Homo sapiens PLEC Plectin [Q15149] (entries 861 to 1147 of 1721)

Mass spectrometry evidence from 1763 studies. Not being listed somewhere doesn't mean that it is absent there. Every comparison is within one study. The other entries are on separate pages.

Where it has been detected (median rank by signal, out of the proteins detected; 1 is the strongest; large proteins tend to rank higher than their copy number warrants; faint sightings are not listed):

mobilized peripheral blood CD34+ cells [#1600 of 8300 (1 study)]
upper respiratory tract swabs (Homo sapiens with Severe acute respiratory syndrome coronavirus 2) [#630 of 1200 (1 study)]
BE(2)-C cells [#1600 of 7400 (1 study)]
teratoma [#1100 of 3400 (1 study)]
iPSC-derived dopaminergic neurons [#1700 of 8800 (1 study)]
HEL cells [#1400 of 5500 (1 study)]
inner annulus fibrosus [#600 of 970 (1 study)]
cerebrospinal fluid [#620 of 1000 (3 studies, 510 to 950)]
dental plaque (microbial community with Homo sapiens) [#980 of 2500 (1 study)]
frontal lobe [#1100 of 3000 (1 study)]
skeletal muscle organoids [#600 of 920 (1 study)]
bone marrow [#1200 of 3800 (2 studies, 1000 to 1400)]
SK-N-BE(2) cells [#1600 of 6600 (2 studies, 1000 to 2200)]
K029A cells [#1600 of 6600 (1 study)]
BeWo b30 cells [#1300 of 4000 (1 study)]
cancer-associated fibroblasts [#1700 of 6700 (2 studies, 110 to 3200)]
ALL-SIL cells [#1200 of 3300 (1 study)]
LUHMES cells [#1400 of 4700 (2 studies, 1200 to 1700)]
PEER cells [#1200 of 3400 (1 study)]
Flp-In T-REx 293 cells [#2000 of 8300 (1 study)]
HEK293 Flp-In cells [#2100 of 8400 (1 study)]
MOLT-4 cells [#1700 of 5600 (2 studies, 1500 to 2000)]
gingival epithelial cells [#780 of 1100 (1 study)]
stem cell-derived islets [#1600 of 4700 (1 study)]
OMM2.5 cells [#1400 of 3400 (1 study)]
MOLT-16 cells [#1400 of 3400 (1 study)]
Ramos cells [#1600 of 4500 (5 studies, 780 to 2200)]
CD34+ bone marrow cells [#1500 of 4100 (1 study)]
differentiated SH-SY5Y cells [#880 of 1300 (1 study)]
neural stem cell spheroids [#1300 of 2600 (1 study)]
iPSC-derived cardiomyocyte differentiation culture [#1700 of 4400 (1 study)]
blastocyst [#1900 of 5800 (1 study)]
iPSC-derived midbrain dopaminergic neurons [#2100 of 6800 (2 studies, 700 to 3600)]
HEK293T cells (Homo sapiens with Severe acute respiratory syndrome coronavirus 2) [#2000 of 5200 (1 study)]
2-cell embryo [#2300 of 6100 (1 study)]
IMR-32 cells [#1700 of 3200 (1 study)]
germinal vesicle oocytes [#2300 of 6000 (1 study)]
HD-MB03 cells [#2000 of 4300 (2 studies, 1300 to 2800)]
HEK293A cells [#2100 of 4400 (1 study)]
ventricular zone [#1700 of 2600 (1 study)]
Flp-In 293 cells [#3000 of 7700 (1 study)]
Huh-7 Lunet cells [#1800 of 2700 (1 study)]
right ventricle myocardium [#1800 of 2600 (1 study)]
MKL-1 cells (Homo sapiens with Merkel cell polyomavirus) [#2300 of 3900 (1 study)]
hepatic progenitor cells [#2200 of 3400 (1 study)]
P12-ICHIKAWA cells [#2200 of 3300 (1 study)]
CA1 region of hippocampus [#2800 of 5300 (1 study)]
hepatocyte-like cells [#2300 of 3300 (1 study)]
double-positive cells [#3000 of 5800 (1 study)]
entorhinal cortex [#2900 of 4800 (1 study)]
neurons [#3200 of 5800 (1 study)]
OKF6/TERT1 cells [#2800 of 4100 (1 study)]
telencephalic organoids [#3900 of 5900 (1 study)]
cervical squamous cell carcinoma cells [#4100 of 6300 (1 study)]

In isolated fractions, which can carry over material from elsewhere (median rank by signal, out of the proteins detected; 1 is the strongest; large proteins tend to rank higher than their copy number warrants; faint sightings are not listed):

NCI-H358 cells in decellularized lung scaffold, extracellular matrix extract (Homo sapiens with Rattus norvegicus) [#1 of 3000 (1 study)]
NCI-H358 tumoroids, extracellular matrix extract [#1 of 2500 (1 study)]
angular gyrus, sarkosyl-insoluble fraction [#2 of 7500 (1 study)]
fibroblasts, organelles (Homo sapiens with Murine respirovirus) [#2 of 6700 (1 study)]
fibroblasts, organelles [#2 of 6700 (1 study)]
fibroblasts, nucleus (Homo sapiens with Murine respirovirus) [#2 of 6600 (1 study)]
fibroblasts, nucleus [#2 of 6600 (1 study)]
keratinocytes, integrin adhesion complexes [#1 of 1500 (1 study)]
H2228 cells, culture medium [#1 of 1300 (1 study)]
PC-3 cells, membranes [#2 of 4600 (1 study)]
K562 cells, lysosomes [#2 of 3700 (1 study)]
K562 cells, lysosomal insoluble fraction [#2 of 3600 (1 study)]
H1299 cells, nuclear inclusions [#2 of 3300 (1 study)]
HNSCC cell lines, culture medium [#2 of 3000 (1 study)]
U2OS cells, microtubule-enriched residue [#2 of 2800 (1 study)]
Huh7 cells, nucleus [#3 of 4200 (1 study)]
PNT2 cells, membranes [#3 of 3000 (1 study)]
H1650 cells, culture medium [#2 of 730 (1 study)]
H1703 cells, culture medium [#3 of 1100 (1 study)]
cerebral cortex, synaptoneurosomes [#7 of 5400 (1 study)]
BxPC-3 cells, culture medium [#5 of 2600 (1 study)]
brain microvessels, microvessels [#4 of 1600 (1 study)]
HBEC34-KT cells, culture medium [#10 of 5000 (1 study)]
SK-BR-3 cells, membranes [#7 of 2500 (1 study)]
placenta, extracellular matrix [#5 of 1100 (1 study)]
angular gyrus, Sarkosyl-soluble fraction [#10 of 4000 (1 study)]
SW1573 cells, culture medium [#5 of 970 (1 study)]
MDA-MB-231 cells, culture medium [#9 of 2700 (3 studies, 2 to 130)]
HPDE cells, culture medium [#8 of 2000 (1 study)]
RPE1 cells, chromatin [#13 of 4600 (1 study)]
spinal cord, synaptoneurosomes [#15 of 5500 (1 study)]
lung fibroblasts, extracellular matrix [#6 of 850 (1 study)]
retinal pigment epithelium, mitochondria-enriched fraction [#14 of 4100 (1 study)]
T24 cells, extracellular matrix [#7 of 880 (1 study)]
HCT116 cells, nucleus [#14 of 3100 (4 studies, 3 to 35)]
myotubes, culture medium [#13 of 2500 (1 study)]
KM12L4a cells, culture medium [#14 of 2700 (1 study)]
breast cancer bone metastatic cells, Dact1 condensates [#9 of 1100 (1 study)]
fibroblasts, cytosol [#22 of 6100 (1 study)]
U2OS cells, SDS-insoluble fraction [#9 of 1000 (1 study)]
omentum, extracellular matrix [#8 of 730 (1 study)]
cerebral cortex, microvessels [#23 of 6100 (1 study)]
fibroblasts, cytosol (Homo sapiens with Murine respirovirus) [#23 of 5900 (1 study)]
AsPC-1 cells, culture medium [#11 of 1300 (1 study)]
IMR-90 cells, lysosomes [#11 of 1300 (1 study)]
vascular smooth muscle cells, extracellular matrix [#7 of 480 (1 study)]
skin, soluble ECM extract [#9 of 700 (1 study)]
monocyte-derived macrophages, cell surface [#11 of 890 (1 study)]
Caco-2 cells, membranes [#19 of 2600 (1 study)]
trophectoderm stem cells, nanovesicles [#17 of 2100 (1 study)]
DiFi cells, extracellular nanoparticles [#14 of 1300 (1 study)]
metastatic melanoma tissue, extracellular vesicles [#34 of 6000 (1 study)]
RPE-1 cells, cell-derived extracellular matrix [#16 of 1200 (1 study)]
white matter, extracellular vesicles [#31 of 3500 (1 study)]
palmar fascia, decellularized extracellular matrix [#11 of 430 (1 study)]
cancer-associated myofibroblasts, culture medium [#17 of 1000 (1 study)]
pancreatic cancer cell lines, nucleus [#29 of 2800 (1 study)]
HUVEC, extracellular matrix deposit [#23 of 1700 (1 study)]
pancreatic stellate cells, culture medium [#26 of 2100 (1 study)]
prostate cancer cells, culture medium [#34 of 3600 (2 studies, 21 to 47)]
HCA2 fibroblasts, cytosol [#10 of 300 (1 study)]
UM-UC-3 cells, extracellular matrix [#15 of 650 (1 study)]
breast, extracellular matrix [#14 of 540 (1 study)]
MDA-MB-468 cells, culture medium [#30 of 2400 (1 study)]
endothelial cells, soluble fraction [#14 of 530 (1 study)]
iPSC-derived cardiac fibroblast matrix, decellularized extracellular matrix [#49 of 5700 (1 study)]
hippocampus, lysis buffer extract [#43 of 4300 (1 study)]
plasma cells, cell surface [#39 of 3500 (1 study)]
nasal epithelial cells, mucus [#42 of 4000 (1 study)]
MDA-MB-231 cells, nucleus [#46 of 4600 (1 study)]
bronchial epithelial cells, mucus [#43 of 4000 (1 study)]
foreskin fibroblasts, nucleus [#46 of 4500 (1 study)]
trophectoderm stem cells, cell surface [#22 of 1000 (1 study)]
MEG-01 cells, secretome [#34 of 2300 (1 study)]
dental pulp stem cells, culture medium [#34 of 2300 (1 study)]
brain, sarkosyl-insoluble fraction [#37 of 2500 (1 study)]
Huh7 cells, cytoplasm [#57 of 5700 (1 study)]
hippocampus, RIPA buffer extract [#49 of 4200 (1 study)]
iPSC-derived astrocytes, culture medium [#43 of 3100 (1 study)]
breast fibroblasts, extracellular vesicles [#26 of 1100 (1 study)]
PANC-1 cells, culture medium [#32 of 1600 (3 studies, 11 to 280)]
pancreatic stellate cells, cell surface [#34 of 1800 (1 study)]
H522 cells, culture medium [#29 of 1300 (1 study)]
J82 cells, extracellular matrix [#17 of 430 (1 study)]
subventricular zone, extracellular matrix [#22 of 700 (1 study)]
cerebral cortex, sarkosyl-insoluble fraction [#36 of 1800 (1 study)]
Capan-2 cells, culture medium [#20 of 560 (1 study)]
liver, low-speed pellet [#52 of 3600 (1 study)]
frontal cortex, extracellular matrix [#26 of 900 (1 study)]
HEK293T cells, polyG inclusions [#20 of 520 (1 study)]
HT-29 cells, culture medium [#41 of 2200 (1 study)]
LS1034 cells, culture medium [#68 of 5700 (1 study)]
podocytes, integrin adhesion complexes [#16 of 320 (1 study)]
BJ fibroblasts, protein aggregates [#35 of 1500 (1 study)]
BxPC-3 cells, extracellular vesicles (Homo sapiens with Rattus norvegicus) [#29 of 960 (1 study)]
engineered vascular tissue, ECM-enriched extract (guanidine) [#85 of 7800 (1 study)]
MHCC97L cells, extracellular vesicles [#37 of 1500 (1 study)]
HBEC3-KT cells, culture medium [#21 of 460 (1 study)]
HUVEC, culture medium [#56 of 3100 (1 study)]
cerebral cortex, insoluble fraction [#35 of 1200 (1 study)]
MCF7 cells, nucleus [#32 of 980 (1 study)]
COLO 205 cells, extracellular vesicles [#47 of 2100 (1 study)]
IMR-90 cells, culture medium [#17 of 270 (1 study)]
H1975 cells, culture medium [#32 of 920 (2 studies, 15 to 48)]
pancreatic ductal adenocarcinoma cells, secretome [#58 of 3100 (1 study)]
lens, urea-insoluble fraction [#21 of 400 (1 study)]
PANC-1 cells, extracellular vesicles [#53 of 2500 (1 study)]
A549 cells, nucleus [#42 of 1500 (1 study)]
LN-308 cells, culture medium [#35 of 1100 (1 study)]
HCC4011 cells, culture medium [#32 of 850 (1 study)]
HEp3 xenograft tumor, extracellular matrix (Homo sapiens with Mus musculus) [#15 of 180 (1 study)]
Ewing sarcoma xenograft tumors, plasma membrane (Homo sapiens with Mus musculus) [#48 of 1800 (1 study)]
SUIT-2 cells, culture medium [#49 of 1900 (1 study)]
A549 cells, early endosomes (Homo sapiens with Influenza A virus) [#100 of 7400 (1 study)]
keratinocytes, culture medium [#47 of 1600 (1 study)]
IMR-90 cells, insoluble fraction [#100 of 7300 (1 study)]
glioblastoma cells, culture medium [#56 of 2300 (2 studies, 40 to 73)]
iPSC-derived astrocytes, extracellular vesicles (Homo sapiens with JC polyomavirus) [#71 of 3600 (1 study)]
parietal cortex, extracellular matrix [#29 of 590 (1 study)]
K562 cells, NP-40-soluble fraction [#88 of 5400 (1 study)]
bronchial epithelial cells, apical secretome [#27 of 500 (1 study)]
MDA-MB-231 cells, sheddome supernatant [#56 of 2100 (1 study)]
virions (Human betaherpesvirus 5 with Homo sapiens) [#60 of 2300 (2 studies, 55 to 64)]
HS-5 cells, culture medium [#55 of 1900 (1 study)]
iPSC-derived astrocytes, extracellular vesicles [#77 of 3600 (1 study)]
spinal cord, insoluble fraction [#34 of 690 (1 study)]
skin, cellular extract [#50 of 1500 (1 study)]
COLO 205 cells, culture medium [#62 of 2200 (1 study)]
glomerulus, cellular fraction [#63 of 2300 (1 study)]
aortic valve, core matrisome extract [#36 of 740 (1 study)]
CD14+ monocytes, cell surface [#30 of 500 (1 study)]
hippocampus, extracellular matrix [#30 of 500 (1 study)]
circulating angiogenic cells, culture medium [#45 of 1100 (1 study)]
prefrontal cortex, extracellular matrix [#26 of 350 (1 study)]
cerebellum, extracellular matrix [#28 of 390 (1 study)]
HCT116 cells, extracellular vesicles [#61 of 1800 (1 study)]
substantia nigra pars compacta, neuromelanin granules [#49 of 1200 (1 study)]
adipocytes, mitochondria [#65 of 2000 (1 study)]
bone marrow mesenchymal stromal cells, culture medium [#65 of 1900 (1 study)]
HT-29 cells, extracellular vesicles [#72 of 2300 (1 study)]
stem cells from human exfoliated deciduous teeth, culture medium [#70 of 2100 (1 study)]
pancreatic cancer cell lines, culture medium [#64 of 1800 (1 study)]
coronary artery endothelial cells, nucleus [#52 of 1200 (1 study)]
naive pluripotent stem cells, chromatin [#120 of 5600 (1 study)]
appendix, lysosome-enriched fraction [#72 of 2100 (1 study)]
dermal fibroblasts, extracellular matrix [#60 of 1400 (1 study)]
PC-3 cells, extracellular vesicles [#51 of 1000 (3 studies, 13 to 200)]
RPE1 cells, DNA-protein cross-links [#76 of 2200 (1 study)]
brain microvascular endothelial cells, extracellular vesicles [#64 of 1500 (3 studies, 58 to 64)]
hippocampus, extracellular vesicles [#50 of 870 (1 study)]
foreskin fibroblasts, cytoplasm [#130 of 5900 (1 study)]
SH-SY5Y cells, mitochondria [#93 of 3000 (1 study)]
MOLM-13 cells, mitochondria [#79 of 2100 (1 study)]
MIA PaCa-2 cells, soluble fraction [#79 of 2000 (1 study)]
3D bone model, culture medium [#86 of 2300 (1 study)]
LNCaP cells, extracellular vesicles [#110 of 3800 (1 study)]
BEAS-2B cells, nucleus [#110 of 3600 (1 study)]
HEK293 cells, chromatin [#120 of 4500 (1 study)]
retina, RIPA buffer extract [#120 of 4600 (1 study)]
skin fibroblasts, extracellular vesicles [#43 of 520 (1 study)]
MCF-7 cells, extracellular vesicles [#89 of 2100 (3 studies, 8 to 120)]
HPDE H6c7 cells, culture medium [#44 of 510 (1 study)]
dermis, salt-extractable matrix [#50 of 640 (1 study)]
kidney tubulointerstitium, cellular fraction [#89 of 2000 (1 study)]
middle frontal gyrus, membranes [#82 of 1700 (1 study)]
MHCCLM3 cells, extracellular vesicles [#79 of 1500 (1 study)]
brain microvascular endothelial cells, culture medium [#85 of 1700 (1 study)]
WI-26 fibroblasts, culture medium [#93 of 2000 (1 study)]
A549 cells, culture medium [#110 of 2900 (2 studies, 40 to 190)]
LoVo cells, culture medium [#99 of 2100 (1 study)]
retina, lysis buffer extract [#140 of 4400 (1 study)]
U2OS cells, nucleus [#100 of 2300 (2 studies, 44 to 160)]
HCT116 cells, membranes [#120 of 3100 (2 studies, 6 to 230)]
HCT116 cells, culture medium [#110 of 2400 (2 studies, 51 to 160)]
glomerulus, extracellular matrix-enriched fraction [#72 of 1100 (1 study)]
H3255 cells, culture medium [#64 of 840 (1 study)]
adipocytes, culture medium [#88 of 1600 (1 study)]
MT-2 cells, culture medium (Homo sapiens with human T-lymphotropic virus 1) [#64 of 830 (1 study)]
lung scaffold, decellularized extracellular matrix [#52 of 480 (1 study)]
platelets, secretome [#110 of 1900 (1 study)]
MDA-MB-231 cells, mitochondria [#110 of 2100 (1 study)]
HCC4006 cells, culture medium [#73 of 850 (1 study)]
osteochondral explant culture medium, culture medium [#53 of 450 (1 study)]
bone marrow mesenchymal stem cells, culture medium [#74 of 870 (1 study)]
MCF-12F cells, mitochondria [#120 of 2100 (1 study)]
JEG-3 cells, extracellular vesicles (Homo sapiens with Zika virus) [#100 of 1600 (1 study)]
OVCAR-8 cells, cell surface [#92 of 1300 (1 study)]
brain microvascular endothelial cells, extracellular vesicles (Homo sapiens with Escherichia coli) [#88 of 1200 (1 study)]
skeletal muscle, mitochondria-enriched fraction [#85 of 1100 (1 study)]
gastric mucus, mucus [#81 of 970 (1 study)]
engineered vascular tissue, soluble extract [#240 of 8100 (1 study)]
HPDE6-C7 cells, cell-derived extracellular matrix [#64 of 570 (1 study)]
H1299 cells, extracellular vesicles [#68 of 640 (1 study)]
pancreatic cancer cell lines, cell surface [#160 of 3600 (1 study)]
primary NK cells, extracellular vesicles [#110 of 1700 (1 study)]
vascular smooth muscle cells, extracellular vesicles [#130 of 2300 (2 studies, 10 to 250)]
fibroblasts, mitochondria [#130 of 2300 (1 study)]
MOLM-14 cells, extracellular vesicles [#150 of 2800 (1 study)]
T98G cells, culture medium [#59 of 450 (1 study)]
stomach, ultrafiltrate below 10 kDa [#120 of 1700 (1 study)]
liver, RIPA-insoluble fraction [#110 of 1600 (1 study)]
kidney organoids, cell surface [#53 of 350 (1 study)]
kidney tubulointerstitium, extracellular matrix-enriched fraction [#110 of 1500 (1 study)]
JEG-3 cells, extracellular vesicles [#120 of 1600 (1 study)]
A431 cells, culture medium [#99 of 1100 (1 study)]
T47D cells, mitochondria [#130 of 2100 (1 study)]
dermal fibroblasts, culture medium [#110 of 1500 (2 studies, 89 to 140)]
SW480 cells, extracellular vesicles [#120 of 1600 (2 studies, 55 to 190)]
mesenchymal stem cells, culture medium [#98 of 950 (1 study)]
MHCC97L cells, culture medium [#110 of 1100 (1 study)]
OE21 cells, culture medium [#110 of 1200 (1 study)]
HaCaT cells, culture medium [#110 of 1200 (2 studies, 66 to 160)]
mesenchymal stromal cells, extracellular vesicles [#150 of 2200 (1 study)]
LoVo cells, extracellular vesicles [#150 of 2000 (1 study)]
HEK293T cells, microsomes [#270 of 6400 (1 study)]
bronchoalveolar lavage fluid, depleted of abundant proteins [#140 of 1700 (1 study)]
ASC52telo cells, extracellular vesicles [#210 of 3700 (1 study)]
leukocyte- and platelet-rich fibrin, culture medium [#100 of 900 (1 study)]
HCT116 cells, cytoplasm [#190 of 3000 (2 studies, 33 to 350)]
frontal cortex, aggregate-depleted supernatant [#140 of 1500 (1 study)]
LN-18 cells, culture medium [#80 of 510 (1 study)]
frontal cortex, high-speed pellet [#120 of 1100 (1 study)]
MRC-5 cells, membranes [#150 of 1800 (2 studies, 41 to 260)]
MIA PaCa-2 cells, culture medium [#180 of 2500 (3 studies, 92 to 240)]
cerebrospinal fluid, extracellular vesicles [#78 of 470 (1 study)]
A549 cells, late endosomes (Homo sapiens with Influenza A virus) [#320 of 7200 (1 study)]
RPMI 8226 cells, cell surface [#200 of 2900 (2 studies, 150 to 260)]
atherosclerotic plaque, culture medium [#82 of 470 (1 study)]
hemodialysis filter membrane eluate, eluate [#120 of 1000 (1 study)]
adipose-derived mesenchymal stromal cells, culture medium [#110 of 870 (4 studies, 100 to 230)]
BEAS-2B cells, cytoplasm [#240 of 3800 (1 study)]
prefrontal cortex, large extracellular vesicles [#120 of 1100 (1 study)]
Huh7 cells, culture medium [#150 of 1400 (1 study)]